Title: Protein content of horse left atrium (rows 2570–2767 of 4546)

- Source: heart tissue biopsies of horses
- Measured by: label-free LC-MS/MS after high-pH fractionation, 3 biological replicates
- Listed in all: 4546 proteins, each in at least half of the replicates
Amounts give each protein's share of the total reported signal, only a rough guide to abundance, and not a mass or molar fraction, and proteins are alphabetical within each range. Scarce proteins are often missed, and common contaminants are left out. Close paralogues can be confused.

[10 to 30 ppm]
- "MARC1", mitochondrial amidoxime reducing component 1
- ABCF2, ATP-binding cassette, sub-family F (GCN20), member 2
- ACIN1, apoptotic chromatin condensation inducer 1
- ACSL6, acyl-CoA synthetase long-chain family member 6
- AGO1, argonaute RISC catalytic component 1
- ALDH1L2, aldehyde dehydrogenase 1 family, member L2
- ANKS1A, ankyrin repeat and sterile alpha motif domain containing 1A
- ANTXR2, anthrax toxin receptor 2
- AP1M1, adaptor-related protein complex 1, mu 1 subunit
- AP3M1, adaptor-related protein complex 3, mu 1 subunit
- APIP, APAF1 interacting protein
- ARHGAP17, Rho GTPase activating protein 17
- ARHGAP35, Rho GTPase activating protein 35
- ARL15, ADP-ribosylation factor-like 15
- ARMC10, armadillo repeat containing 10
- ASAP1, ArfGAP with SH3 domain, ankyrin repeat and PH domain 1
- ASAP2, ArfGAP with SH3 domain, ankyrin repeat and PH domain 2
- ASB11, ankyrin repeat and SOCS box containing 11, E3 ubiquitin protein ligase
- ATE1, arginyltransferase 1
- ATPAF1, ATP synthase mitochondrial F1 complex assembly factor 1
- ATR, ATR serine/threonine kinase
- ATXN2L, ataxin 2-like
- BAD, BCL2-associated agonist of cell death
- BICD2, bicaudal D homolog 2 (Drosophila)
- BRCC3, BRCA1/BRCA2-containing complex, subunit 3
- BROX, BRO1 domain and CAAX motif containing
- C15orf52, chromosome 15 open reading frame 52
- C8B, complement component 8, beta polypeptide
- CAMK1, calcium/calmodulin-dependent protein kinase I
- CBWD1, Uncharacterized protein
- CBX3, chromobox homolog 3
- CCAR1, cell division cycle and apoptosis regulator 1
- CD5L, CD5 molecule-like
- CDC5L, cell division cycle 5-like
- CELF2, CUGBP, Elav-like family member 2
- CFAP36, cilia and flagella associated protein 36
- CHMP2A, charged multivesicular body protein 2A
- CHMP7, charged multivesicular body protein 7
- CNTFR, ciliary neurotrophic factor receptor
- COLGALT1, collagen beta(1-O)galactosyltransferase 1
- COMMD5, COMM domain containing 5
- COMMD9, COMM domain containing 9
- COTL1, coactosin-like F-actin binding protein 1
- CPVL, carboxypeptidase, vitellogenic-like
- CSNK1A1L, casein kinase 1, alpha 1
- DAAM1, dishevelled associated activator of morphogenesis 1
- DAZAP1, DAZ associated protein 1
- DCAF6, DDB1 and CUL4 associated factor 6
- DCTD, dCMP deaminase
- DDC, dopa decarboxylase (aromatic L-amino acid decarboxylase)
- DDX42, DEAD (Asp-Glu-Ala-Asp) box helicase 42
- DEK, DEK proto-oncogene
- DHRS1, dehydrogenase/reductase (SDR family) member 1
- DIP2C, DIP2 disco-interacting protein 2 homolog C (Drosophila)
- DNAH2, dynein, axonemal, heavy chain 2
- DNAJB11, DnaJ (Hsp40) homolog, subfamily B, member 11
- DRG2, developmentally regulated GTP binding protein 2
- DUSP23, dual specificity phosphatase 23
- DUT, deoxyuridine triphosphatase
- EFL1, elongation factor Tu GTP binding domain containing 1
- EMILIN1, elastin microfibril interfacer 1
- ENPP3, ectonucleotide pyrophosphatase/phosphodiesterase 3
- ENSECAG00000003847, Purine nucleoside phosphorylase
- ENSECAG00000007853, Uncharacterized protein
- ENSECAG00000009271, Uncharacterized protein
- ENSECAG00000011784, Uncharacterized protein
- ENSECAG00000016052, Uncharacterized protein
- ENSECAG00000016257, Uncharacterized protein
- ENSECAG00000016358, Uncharacterized protein
- ENSECAG00000017750, RAB guanine nucleotide exchange factor (GEF) 1
- ENSECAG00000019318, Uncharacterized protein
- ENSECAG00000019484, Uncharacterized protein
- ENSECAG00000023388, Uncharacterized protein
- ENTPD1, ectonucleoside triphosphate diphosphohydrolase 1
- ERAP1, endoplasmic reticulum aminopeptidase 1
- EXOC3, exocyst complex component 3
- EXOC8, Equus caballus exocyst complex component 8 (EXOC8), mRNA.
- F11R, F11 receptor
- FAF2, Fas associated factor family member 2
- FAM26F, family with sequence similarity 26, member F
- FAM45A, family with sequence similarity 45, member A
- FAM49B, family with sequence similarity 49, member B
- FAM98B, family with sequence similarity 98, member B
- FARS2, phenylalanyl-tRNA synthetase 2, mitochondrial
- FBL, fibrillarin
- FDX1, ferredoxin 1
- FDXR, ferredoxin reductase
- FN3KRP, fructosamine 3 kinase related protein
- GBP2, guanylate binding protein 2, interferon-inducible
- GFER, growth factor, augmenter of liver regeneration
- GGA3, golgi-associated, gamma adaptin ear containing, ARF binding protein 3
- GGCT, gamma-glutamylcyclotransferase
- GIT2, G protein-coupled receptor kinase interacting ArfGAP 2
- GLYCTK, glycerate kinase
- GPT, glutamic-pyruvate transaminase (alanine aminotransferase)
- GSK3B, glycogen synthase kinase 3 beta
- GTPBP3, GTP binding protein 3 (mitochondrial)
- H2AFV, H2A histone family, member V
- HCCS, holocytochrome c synthase
- HINT3, histidine triad nucleotide binding protein 3
- HMGCS1, 3-hydroxy-3-methylglutaryl-CoA synthase 1 (soluble)
- IGBP1, immunoglobulin (CD79A) binding protein 1
- ITPA, inosine triphosphatase (nucleoside triphosphate pyrophosphatase)
- KCNJ5, potassium inwardly-rectifying channel, subfamily J, member 5
- KLC2, kinesin light chain 2
- KPNA3, karyopherin alpha 3 (importin alpha 4)
- LNPEP, leucyl/cystinyl aminopeptidase
- LSM14A, LSM14A, SCD6 homolog A (S. cerevisiae)
- LSM6, LSM6 homolog, U6 small nuclear RNA associated (S. cerevisiae)
- LUC7L2, Uncharacterized protein
- LZTFL1, leucine zipper transcription factor-like 1
- MFAP2, microfibrillar-associated protein 2
- MRPL23, Uncharacterized protein
- MRPL45, mitochondrial ribosomal protein L45
- MRPL55, mitochondrial ribosomal protein L55
- MRPS18A, mitochondrial ribosomal protein S18A
- MRPS21, mitochondrial ribosomal protein S21
- MRPS24, mitochondrial ribosomal protein S24
- MRPS30, mitochondrial ribosomal protein S30
- MTHFD2L, methylenetetrahydrofolate dehydrogenase (NADP+ dependent) 2-like
- MVD, mevalonate (diphospho) decarboxylase
- MYH10, myosin, heavy chain 10, non-muscle
- NAGA, N-acetylgalactosaminidase, alpha-
- NARFL, nuclear prelamin A recognition factor-like
- NCALD, neurocalcin delta
- NDUFAF1, NADH dehydrogenase (ubiquinone) complex I, assembly factor 1
- NFKB1, nuclear factor of kappa light polypeptide gene enhancer in B-cells 1
- NTPCR, nucleoside-triphosphatase, cancer-related
- NUBP2, nucleotide binding protein 2
- NUCB2, nucleobindin 2
- NUDT12, nudix (nucleoside diphosphate linked moiety X)-type motif 12
- NUP93, nucleoporin 93kDa
- OSTF1, osteoclast stimulating factor 1
- PAK1, p21 protein (Cdc42/Rac)-activated kinase 1
- PALLD, palladin, cytoskeletal associated protein
- PBXIP1, pre-B-cell leukemia homeobox interacting protein 1
- PCYT1A, phosphate cytidylyltransferase 1, choline, alpha
- PDLIM2, PDZ and LIM domain 2 (mystique)
- PDLIM7, PDZ and LIM domain 7 (enigma)
- PET100, PET100 homolog (S. cerevisiae)
- PIR, pirin (iron-binding nuclear protein)
- PISD, phosphatidylserine decarboxylase
- PITPNM1, phosphatidylinositol transfer protein, membrane-associated 1
- PLGRKT, Uncharacterized protein
- PPAT, phosphoribosyl pyrophosphate amidotransferase
- PPFIBP1, PTPRF interacting protein, binding protein 1 (liprin beta 1)
- PPIH, peptidylprolyl isomerase H (cyclophilin H)
- PREB, prolactin regulatory element binding
- RAB24, RAB24, member RAS oncogene family
- RAB9A, Ras-related protein Rab-9A-like protein
- RAP1B, Equus caballus RAP1B, member of RAS oncogene family (RAP1B), mRNA.
- RAP2C, Uncharacterized protein
- RB1CC1, RB1-inducible coiled-coil 1
- RBP4, Equus caballus retinol binding protein 4, plasma (RBP4), mRNA.
- RBX1, ring-box 1, E3 ubiquitin protein ligase
- RHOB, ras homolog family member B
- RILP, Rab interacting lysosomal protein
- RYR1, ryanodine receptor 1 (skeletal)
- S100A16, S100 calcium binding protein A16
- S100B, S100 calcium binding protein B
- SAFB, scaffold attachment factor B
- SCO2, SCO2 cytochrome c oxidase assembly protein
- SEC16A, SEC16 homolog A (S. cerevisiae)
- SELENOO, Uncharacterized protein
- SEPHS1, selenophosphate synthetase 1
- SFXN3, sideroflexin 3
- SGCE, sarcoglycan, epsilon
- SLC25A5, solute carrier family 25 (mitochondrial carrier
- SMAD4, Uncharacterized protein
- SMYD5, SMYD family member 5
- SNRNP70, Uncharacterized protein
- SNRPA1, small nuclear ribonucleoprotein polypeptide A
- SNRPN, small nuclear ribonucleoprotein polypeptide N
- SPR, sepiapterin reductase (7,8-dihydrobiopterin:NADP+ oxidoreductase)
- STAU1, staufen double-stranded RNA binding protein 1
- SUGP2, SURP and G patch domain containing 2
- SUMO1, small ubiquitin-like modifier 1
- SUN2, Sad1 and UNC84 domain containing 2
- SVIL, supervillin
- TARSL2, threonyl-tRNA synthetase-like 2
- TBCD, tubulin folding cofactor D
- TBCE, tubulin folding cofactor E
- THUMPD1, THUMP domain containing 1
- TMEM205, transmembrane protein 205
- TOR1AIP1, torsin A interacting protein 1
- TP53BP1, tumor protein p53 binding protein 1
- TRA2B, transformer 2 beta homolog (Drosophila)
- TRIP11, thyroid hormone receptor interactor 11
- TRMT10C, tRNA methyltransferase 10 homolog C (S. cerevisiae)
- UBA2, ubiquitin-like modifier activating enzyme 2
- UBE4A, ubiquitination factor E4A
- UGDH, UDP-glucose 6-dehydrogenase
- VAMP3, vesicle-associated membrane protein 3
- VPS33A, Uncharacterized protein
- VPS37C, vacuolar protein sorting 37 homolog C (S. cerevisiae)
- WASF2, WAS protein family, member 2
- YAP1, Yes-associated protein 1
- YES1, YES proto-oncogene 1, Src family tyrosine kinase